Title: ZNF76, Zinc finger protein 76 in Homo sapiens

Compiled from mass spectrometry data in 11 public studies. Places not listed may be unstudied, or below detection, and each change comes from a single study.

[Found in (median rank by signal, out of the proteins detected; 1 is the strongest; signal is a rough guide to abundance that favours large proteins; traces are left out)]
MCF-7 cells  no. 4300 of 6700 (2 studies, 4100 to 4500)
D283 Med cells  no. 5100 of 9600 (1 study)
MV4-11 cells  no. 4800 of 7400 (1 study)

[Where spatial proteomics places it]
nucleus  NCI-H1568 cells, NCI-H1975 cells
mitochondrion (UniProt gives nucleus)  NCI-H2009 cells, NCI-H727 cells

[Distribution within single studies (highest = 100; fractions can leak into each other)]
haematopoietic and lymphoid cancer cell lines 100, soft tissue cancer cell lines 50, pancreas cancer cell lines 50, prostate cancer cell lines 42, down to thyroid cancer cells 12
HCC1187 cells 100, MCF7 cells 86, HCC1937 cells 69, LCC2 cells 68, down to BT-549 cells 47

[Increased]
cultured human cells (FamC set); Torin vs DMSO: 1.4x (n=4)
H9 human embryonic stem cells differentiating into induced neurons by NGN2 induction; day 1 vs day 0 of neuronal differentiation: 2x (n=2)
H9 human embryonic stem cells differentiating into induced neurons by NGN2 induction; day 2 vs day 0 of neuronal differentiation: 2.5x (n=2)
H9 human embryonic stem cells differentiating into induced neurons by NGN2 induction; day 4 vs day 0 of neuronal differentiation: 2.9x (n=2)
H9 human embryonic stem cells differentiating into induced neurons by NGN2 induction; day 6 vs day 0 of neuronal differentiation: 2.9x (n=2); this study has 3 more such comparisons

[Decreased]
human HEK293T cells; MLN4924 vs DMSO in complete medium: 1.8x (n=4)
human HEK293T cells; MG132 vs DMSO in cysteine-free medium: 2x (n=4)
human NCI-H929 multiple myeloma cells; KANSL2 overexpression vs empty-vector control: 1.3x (n=4)

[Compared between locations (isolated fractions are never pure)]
Homo sapiens CD4+ T cells; nucleus vs cytosol, resting cells: 2.2x higher (n=3)